# SPAC17G8.11c, Inositol phosphoceramide mannosyltransferase 3, Schizosaccharomyces pombe

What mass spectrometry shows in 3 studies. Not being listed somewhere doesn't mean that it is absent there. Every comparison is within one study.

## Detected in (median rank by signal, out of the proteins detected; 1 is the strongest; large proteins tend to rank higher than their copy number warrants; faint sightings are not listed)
• cultured cells  no. 900 of 3000 (2 studies, 540 to 1300)

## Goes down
• phosphate-free medium for 8 h vs before starvation, in Schizosaccharomyces pombe whole-cell lysates: 1.6×
• phosphate-free medium for 12 h vs before starvation, in Schizosaccharomyces pombe whole-cell lysates: 1.9×
• phosphate-free medium for 24 h vs before starvation, in Schizosaccharomyces pombe whole-cell lysates: 2.4×